## Oryza sativa Os02g0131300, ATP synthase

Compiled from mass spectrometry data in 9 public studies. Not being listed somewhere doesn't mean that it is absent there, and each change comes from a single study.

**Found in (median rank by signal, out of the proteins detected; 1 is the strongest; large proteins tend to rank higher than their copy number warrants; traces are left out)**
* cultured cells | no. 160 of 1900 (1 study)
* leaf | no. 310 of 6800 (6 studies, 190 to 4300)
* shoot (Oryza sativa with Rhizoctonia solani) | no. 280 of 4300 (1 study)
* seedling | no. 280 of 4200 (1 study)
* shoot | no. 330 of 4300 (1 study)
* seed | no. 540 of 6000 (1 study)
* leaf (Oryza sativa with Schizotetranychus oryzae) | no. 300 of 510 (1 study)

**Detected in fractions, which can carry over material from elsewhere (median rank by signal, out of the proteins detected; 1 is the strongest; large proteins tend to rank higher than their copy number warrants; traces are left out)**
* shoot, extracellular vesicles | no. 370 of 3900 (1 study)
* shoot, extracellular vesicles (Oryza sativa with Rhizoctonia solani) | no. 410 of 3300 (1 study)

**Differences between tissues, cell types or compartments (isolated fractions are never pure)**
* Oryza sativa | seed vs leaf | 5.4× higher (n=3)